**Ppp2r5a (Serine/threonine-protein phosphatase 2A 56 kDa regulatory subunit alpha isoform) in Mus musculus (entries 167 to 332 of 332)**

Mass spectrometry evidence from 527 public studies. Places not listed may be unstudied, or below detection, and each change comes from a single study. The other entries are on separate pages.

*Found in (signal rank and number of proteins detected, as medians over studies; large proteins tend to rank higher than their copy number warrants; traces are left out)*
• J774A.1 cells — no. 2900 of 5900 (1 study)
• mixed forebrain culture — no. 2200 of 3300 (1 study)
• MEF cells — no. 2800 of 5100 (1 study)
• cortical neurons — no. 2700 of 4800 (4 studies, 1700 to 3200)
• RAW264.7 cells — no. 2800 of 5300 (3 studies, 2800 to 3000)
• NIH-3T3 cells — no. 3100 of 6200 (4 studies, 1900 to 3500)
• small intestine — no. 3000 of 6000 (2 studies, 3000 to 3100)
• BV-2 cells — no. 3300 of 7100 (2 studies, 2600 to 4100)
• Ba/F3 cells — no. 2900 of 5300 (2 studies)
• liver-recruited macrophages — no. 2700 of 4600 (1 study)
• γδT17 cells — no. 3100 of 6100 (1 study)
• IMG microglial cells — no. 3500 of 7700 (2 studies)
• pancreas — no. 3500 of 7400 (2 studies, 3400 to 3500)
• cancer-associated fibroblasts — no. 3000 of 5500 (1 study)
• jejunum — no. 3500 of 7600 (2 studies, 3200 to 3900)
• hypothalamus — no. 3300 of 6700 (4 studies, 3200 to 4300)
• cecum — no. 2700 of 4200 (1 study)
• small cell lung cancer cells — no. 3100 of 5700 (1 study)
• intestinal epithelial cells — no. 3600 of 7300 (1 study)
• submandibular gland — no. 2600 of 3900 (1 study)
• GT1-7 cells — no. 2600 of 3700 (1 study)
• Hepa 1-6 cells — no. 3700 of 7800 (1 study)
• head — no. 3200 of 5800 (1 study)
• tenocytes — no. 3400 of 6200 (1 study)
• microglia — no. 3400 of 6300 (7 studies, 2600 to 4600)
• forebrain excitatory neurons — no. 3000 of 4700 (1 study)
• intestine — no. 3800 of 7800 (2 studies, 2900 to 4800)
• retina — no. 3200 of 5400 (6 studies, 2900 to 4400)
• embryo — no. 3300 of 5700 (1 study)
• kidney tubules — no. 3400 of 6100 (2 studies, 3400 to 3500)
• gastruloids — no. 3100 of 5000 (1 study)
• skin fibroblasts — no. 3300 of 5400 (1 study)
• preMegE bone marrow progenitors — no. 2900 of 4200 (1 study)
• activated CD4+ T cells — no. 3000 of 4600 (2 studies, 3000 to 3100)
• hepatoma cells — no. 4200 of 8600 (1 study)
• embryonic fibroblasts — no. 3800 of 6900 (10 studies, middle half 3500 to 4400)
• cerebellum — no. 3700 of 6600 (5 studies, 2100 to 3800)
• cortical cultures — no. 3000 of 4200 (1 study)
• spermatogonia — no. 3900 of 7300 (1 study)
• cortical GFP-negative cells — no. 3200 of 4700 (1 study)
• BMA3.1A7 cells — no. 3400 of 5500 (1 study)
• ovary — no. 3900 of 6900 (2 studies, 2500 to 5200)
• cortical astrocytes — no. 3800 of 6500 (1 study)
• NSC-34 cells — no. 3700 of 6300 (1 study)
• anterior presomitic mesoderm — no. 4100 of 7500 (1 study)
• mast cells — no. 3800 of 6600 (1 study)
• somites — no. 4200 of 7500 (1 study)
• posterior presomitic mesoderm — no. 4200 of 7400 (1 study)
• N9 microglia — no. 3900 of 6300 (1 study)
• lung adenocarcinoma cells — no. 3700 of 5500 (1 study)
• CGR8 cells — no. 3900 of 6000 (1 study)
• mini-oocytes — no. 3900 of 6000 (1 study)
• mIMCD3 cells — no. 3800 of 5500 (1 study)
• dorsal root ganglion — no. 4800 of 8800 (2 studies, 3900 to 5800)
• primary myoblasts — no. 4200 of 6000 (1 study)
• testis — no. 5700 of 9600 (2 studies, 5300 to 6100)
• fibroblasts — no. 5500 of 7900 (1 study)

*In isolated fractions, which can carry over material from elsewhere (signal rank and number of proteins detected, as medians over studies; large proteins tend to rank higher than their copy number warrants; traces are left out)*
• gastrocnemius muscle, soluble fraction — no. 510 of 4300 (1 study)
• T-cell blasts, T-cell immunological synaptosomes — no. 450 of 3300 (1 study)
• heart left ventricle, soluble fraction — no. 520 of 3800 (1 study)
• brain microvessels, microvascular fragments — no. 1200 of 9100 (1 study)
• bone marrow, cytoplasm — no. 1200 of 7300 (1 study)
• lung, nuclear extract — no. 1500 of 7400 (1 study)
• striatum, synaptosomes — no. 1600 of 7800 (1 study)
• bone marrow neutrophils, neutrophil extracellular traps — no. 1300 of 4600 (1 study)
• cerebral cortex, synaptoneurosomes — no. 1800 of 8600 (1 study)
• heart, membranes — no. 1400 of 4900 (1 study)
• brain endothelial cells, extracellular vesicles — no. 1400 of 4900 (1 study)
• cerebral cortex, synaptosomes — no. 1900 of 8100 (1 study)
• cerebral cortex, cytosol — no. 1900 of 8200 (1 study)
• hippocampus, cytosol — no. 1900 of 7800 (1 study)
• liver, cytoplasm — no. 1800 of 6600 (1 study)
• hippocampus, synaptosomes — no. 2200 of 8100 (1 study)

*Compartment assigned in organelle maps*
• cytoplasm — liver

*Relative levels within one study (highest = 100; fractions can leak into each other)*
• thymus 100, spleen 44, lung 6, kidney 5
• cultured microglia 100, microglia 75, BV-2 cells 40
• cerebral cortex 100, hippocampus 84, cerebellum 50
• gonadal adipose tissue 100, subcutaneous white adipose tissue 90, lung 70, bone marrow 45, down to kidney 16
• paw skin 100, sciatic nerve 58, dorsal spinal cord 57, dorsal root ganglion 49
• fractions of 4T1 cells: large extracellular vesicles 100, 2800 g pellet 97, small extracellular vesicles 64, blebbisomes 55, down to motile vesicles 25

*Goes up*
• obese vs lean mice, ultracentrifugation-isolated AdEVs — adipocyte-derived extracellular vesicles from epididymal white adipose tissue of male C57BL/6J mice, isolated by ultracentrifugation — 1.7x (n=4)
• 4 weeks vs 1 week of age — brain of C57BL/6J mice — 2.1x (n=9)
• day 3 vs day 0 of reprogramming, wild-type — mouse embryonic fibroblasts and early iPSC colonies during reprogramming with Yamanaka factors — 2x (n=3)
• day 3 vs day 0 of reprogramming, CYLD-deficient — mouse embryonic fibroblasts and early iPSC colonies during reprogramming with Yamanaka factors — 1.9x (n=3)
• 2iL to serum/LIF for 1 day vs 2iL — mouse E14Tg2a embryonic stem cells — 2.4x (n=3)
• CHIR99021 only (PD0325901 withdrawn) for 1 day vs 2iL — mouse E14Tg2a embryonic stem cells — 1.6x (n=3)
• CHIR99021 only (PD0325901 withdrawn) for 3 days vs 2iL — mouse E14Tg2a embryonic stem cells — 2x (n=3)
• day 4 neutrophils vs day 0 progenitors, control cells — neutrophils differentiated from mouse Hoxb8 cells for 4 days vs mouse Hoxb8 cell-derived progenitors, before differentiation — 3.2x (n=3)
• Neisseria OMVs (50 µg/mL, 24 h) vs PBS — mouse macrophages in culture — 1.8x (n=3)
• LPS (100 ng/ml, 24 h) vs untrained — macrophages differentiated in culture from mouse Hoxb8 progenitors with M-CSF — 1.6x (n=4)
• poly(I:C) (10 µg/ml, 24 h) vs untrained — macrophages differentiated in culture from mouse Hoxb8 progenitors with M-CSF — 1.6x (n=4)
• early diplotene vs late pachytene spermatocytes — sorted male germ cells from mouse testis — 1.6x (n=3)
• exercise training vs sedentary — triceps muscle of mice — quantified only in Trained (n=5)

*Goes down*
• LPS + IL-4 stimulation vs naive — primary B cells from mouse lymph nodes, activated in culture — 1.7x (n=3)
• LPS and IL-4 (24 h) vs naive — CD19+ B cells sorted from lymph nodes of adult C57BL/6 mice — 1.5x (n=3)
• anti-CD40 + IL-4 (40 h) vs naive — B cells purified from lymph nodes of adult C57BL/6 mice — 1.9x (n=3)
• anti-IgM (40 h) vs naive — B cells purified from lymph nodes of adult C57BL/6 mice — 1.8x (n=3)
• anti-IgM + anti-CD40 (40 h) vs naive — B cells purified from lymph nodes of adult C57BL/6 mice — 1.9x (n=3)
• anti-IgM + anti-CD40 + IL-4 (40 h) vs naive — B cells purified from lymph nodes of adult C57BL/6 mice — 2x (n=3)
• anti-IgM + IL-4 (40 h) vs naive — B cells purified from lymph nodes of adult C57BL/6 mice — 1.8x (n=3)
• leukemia with heterozygous mutant IL7R vs control pro/pre-B cells — sorted CD45-intermediate B220-intermediate IgM-negative pro- and pre-B cell precursors from bone marrow of mice — 1.7x (n=3)
• high-fat diet vs normal chow diet — interscapular brown adipose tissue of mice — 1.4x (n=4)
• CD3/CD28 activation for 48 h vs non-stimulated, empty vector — primary CD4+ T cells from mice transduced with an empty vector — 1.6x (n=4)
• CD3/CD28 stimulation for 48 h vs not stimulated, Foxk1 knockout — CD8+ T cells from wild-type mice — 2.5x (n=4)
• wild-type C. rodentium-attached cells (6 dpi) vs uninfected — EpCAM+ colonic epithelial cells sorted from distal colon of C57BL/6 mice — 2x (n=3)
• CRM12 C. rodentium-attached cells (6 dpi) vs uninfected — EpCAM+ colonic epithelial cells sorted from distal colon of C57BL/6 mice — 2x (n=3)
• CYLD-deficient vs wild-type, day 3 of reprogramming — mouse embryonic fibroblasts and early iPSC colonies during reprogramming with Yamanaka factors — 2.2x (n=3)
• CYLD-deficient vs wild-type, day 4 of reprogramming — mouse embryonic fibroblasts and early iPSC colonies during reprogramming with Yamanaka factors — 2.1x (n=3)
• XO vs XX wild type — female 1.8 XX mouse embryonic stem cells — 1.6x (n=6)
• 8 weeks high-fat diet vs 8 weeks regular chow — epididymal visceral white adipose tissue of mice — 9.5x (n=5)
• 4 weeks high-fat diet then 4 weeks chow vs 8 weeks regular chow — epididymal visceral white adipose tissue of mice — 5.9x (n=5)
• medium from Atg7 knockout adipocytes vs medium from wild type adipocytes, both on high-fat diet — medium conditioned for 24 h by gonadal white adipose tissue adipocytes from high-fat-diet-fed mice — 1.5x (n=4)
• wild-type Citrobacter rodentium infection vs uninfected — intestinal epithelial cells isolated from the colon of mice — 1.5x (n=2)
• day 21 vs day 7 of osteogenic differentiation — matrix vesicles isolated from extracellular matrix of MC3T3-E1 mouse osteoblast cultures — 1.5x (n=3)
• osmotic stress (sucrose 450 mosm/L, 24 h) vs control medium, both mock transfected — mouse embryonic fibroblast (MEF) cells — 1.6x (n=5)
• osmotic stress (sucrose 450 mosm/L, 24 h) vs control medium, both Bpgm knockdown — mouse embryonic fibroblast (MEF) cells — 1.6x (n=5)
• 24 h activation with anti-CD3/CD28 vs resting, young mice — naive CD4+ T cells purified from spleens of mice — 1.8x (n=3)
• Pkp2 conditional knockout vs control — right ventricle of mice — 1.4x (n=5)
• glutamatergic neuron-specific Fbxo7 knockout vs wild type — synaptic membrane fraction from striatum of mice — 1.8x (n=3)
• smooth muscle-specific LRP1 knockout vs wild type — superior mesenteric artery of 14-week-old mice — 2.5x (n=4)
• Mov10l1 conditional knockout vs littermate control — testes of adult mice — 4.2x (n=5)

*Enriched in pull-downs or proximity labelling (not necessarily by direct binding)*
• astrocyte TurboID pull-down vs tdTomato control pull-down, both PBS-injected — streptavidin pull-downs of biotinylated proteins from cortex of adult mice with astrocyte-specific AAV expression — 2.8x (n=3)
• astrocyte TurboID pull-down vs tdTomato control pull-down, both LPS-injected — streptavidin pull-downs of biotinylated proteins from cortex of adult mice with astrocyte-specific AAV expression — 4.8x (n=3)
• microcystin-LR beads vs empty beads, double knockout cells — microcystin-LR bead pull-downs from mouse embryonic fibroblasts — 2.9x (n=3)

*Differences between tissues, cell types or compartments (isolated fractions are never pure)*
• MoVes vs small EVs — extracellular vesicles from mouse 4T1 breast cancer cells — 2.3x lower (n=3)
• MoVes vs large EVs — extracellular vesicles from mouse 4T1 breast cancer cells — 4.5x lower (n=3)
• isolated brain endothelial cells vs full brain tissue — Mus musculus — 1.5x higher (n=4)
• cerebellum vs frontal cortex — Mus musculus — 1.9x lower (n=8)
• kidney vs brain — Mus musculus — 1.4x lower (n=2)
• kidney vs brain — Mus musculus — 1.3x lower (n=2)
• lung vs liver, ZT7 — Mus musculus nuclear extract — 1.8x higher (n=3)
• mesangial cells vs endothelial cells — Mus musculus — 1.9x lower (n=5)
• nucleus vs cytosol — mouse neural stem cells — 1.5x lower (n=4)
• TIS vs parental cell lysate — Mus musculus T-cell blasts — 10x higher (n=3)
• exosomes vs parental cell lysate — Mus musculus T-cell blasts — 1.9x higher (n=3)
• TIS vs parental cell lysate — Mus musculus T-cell blasts — 5x higher (n=3)
• exosomes vs parental cell lysate — Mus musculus T-cell blasts — 1.6x higher (n=3)
• thymus vs spleen — Mus musculus — 2x higher (n=3)

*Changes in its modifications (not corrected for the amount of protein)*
• S38 phosphorylation (Q6PD03): insulin stimulation vs no insulin, both untreated — 3T3-L1 adipocytes differentiated in culture from fibroblasts — quantified only in control insulin (n=4)
• S38 phosphorylation (Q6PD03): insulin (100 nM, 10 min) vs no insulin, in control cells — mouse 3T3-L1 adipocytes differentiated in culture — 4.5x higher (n=6)
• S38 phosphorylation (Q6PD03): insulin (100 nM, 10 min) vs no insulin, in dexamethasone-treated cells — mouse 3T3-L1 adipocytes differentiated in culture — 2.3x higher (n=4)
• S38 phosphorylation (Q6PD03): insulin (100 nM, 10 min) vs no insulin, in TNF-treated cells — mouse 3T3-L1 adipocytes differentiated in culture — 2.9x higher (n=4)
• S38 phosphorylation (Q6PD03): insulin (100 nM, 10 min) vs no insulin, in MPQ-treated cells — mouse 3T3-L1 adipocytes differentiated in culture — 2.7x higher (n=4); this study has 4 more such comparisons
• S38 phosphorylation (Q6PD03): 4OHT induction of cRAF-ErT2 (2 h) vs non-induced, both with DMSO — Erk1-knockout, Erk2-null mouse embryonic stem cells expressing analogue-sensitive Erk2 Q103A and inducible cRAF-ErT2 — 1.9x higher (n=3)
• S41 phosphorylation (Q6PD03): dexamethasone vs untreated, both insulin-stimulated — mouse 3T3-L1 adipocytes differentiated in culture — 2.4x lower (n=4)
• S41 phosphorylation (Q6PD03): TNF vs untreated, both insulin-stimulated — mouse 3T3-L1 adipocytes differentiated in culture — 1.8x lower (n=4)
• S41 phosphorylation (Q6PD03): antimycin A vs untreated, both insulin-stimulated — mouse 3T3-L1 adipocytes differentiated in culture — 1.5x lower (n=4)
• S41 phosphorylation (Q6PD03): dexamethasone vs untreated, both unstimulated — mouse 3T3-L1 adipocytes differentiated in culture — 2.6x lower (n=4); this study has 2 more such comparisons
• S41 phosphorylation (Q6PD03): EPO vs untreated, wild-type JAK2 — mouse Ba/F3 pro-B cells expressing JAK2 — 1.6x lower (n=4)
• S41 phosphorylation (Q6PD03): MEK inhibitor vs DMSO — mouse Ba/F3 pro-B cells expressing JAK2 V617F — 3.2x higher (n=4)
• S41 phosphorylation (Q6PD03): TrkC D240A;D242A knock-in vs wild type — cortex of 4-6 week-old mice — 1.4x lower (n=4)
• S41 phosphorylation (UID116614): 1 Gy X-rays vs unirradiated, 5 min after irradiation — mouse IB10 embryonic stem cells — 1.7x higher (n=6)
• S41 phosphorylation (Q6PD03): CIDD-0150612 vs vehicle, both on a high-fat diet with insulin challenge — liver of mice — 1.5x lower (n=9)
• S41 phosphorylation (Q6PD03): 32 °C vs 37 °C, both in 350 mOsm/l medium — quiescent primary lung fibroblasts from mice, grown to confluence in culture — 1.8x lower (n=2)
• S42 phosphorylation (Q6PD03): dexamethasone vs untreated, both insulin-stimulated — mouse 3T3-L1 adipocytes differentiated in culture — 1.7x lower (n=4)
• S42 phosphorylation (Q6PD03): TNF vs untreated, both insulin-stimulated — mouse 3T3-L1 adipocytes differentiated in culture — 2x lower (n=4)
• S42 phosphorylation (Q6PD03): antimycin A vs untreated, both insulin-stimulated — mouse 3T3-L1 adipocytes differentiated in culture — 2x lower (n=4)
• S42 phosphorylation (Q6PD03): dexamethasone vs untreated, both unstimulated — mouse 3T3-L1 adipocytes differentiated in culture — 2.4x lower (n=4); this study has 2 more such comparisons
• S42 phosphorylation (Q6PD03): CIDD-0150612 vs vehicle, both on a high-fat diet with insulin challenge — liver of mice — 1.5x lower (n=9)
• S42 phosphorylation (Q6PD03): day 3 vs day 1 after plating, Erk1 R84H — mouse NIH3T3 cell clones stably expressing human Erk1 — 5.9x lower (n=3)
• S42 phosphorylation (Q6PD03): BVD-523 vs no inhibitor, Erk1 R84S, day 3 — mouse NIH3T3 cell clones stably expressing human Erk1 — 7.2x lower (n=3)
• S46 phosphorylation (Q6PD03): dexamethasone vs untreated, both insulin-stimulated — mouse 3T3-L1 adipocytes differentiated in culture — 1.8x lower (n=4)
• S46 phosphorylation (Q6PD03): TNF vs untreated, both insulin-stimulated — mouse 3T3-L1 adipocytes differentiated in culture — 2x lower (n=4)
• S46 phosphorylation (Q6PD03): TNF vs untreated, both unstimulated — mouse 3T3-L1 adipocytes differentiated in culture — 2.3x lower (n=4)
• S49 phosphorylation (Q6PD03): antimycin A vs untreated, both insulin-stimulated — mouse 3T3-L1 adipocytes differentiated in culture — 2.1x higher (n=4)
• S49 phosphorylation (Q6PD03): ruxolitinib and EPO vs EPO alone, wild-type JAK2 — mouse Ba/F3 pro-B cells expressing JAK2 — 3.1x lower (n=4)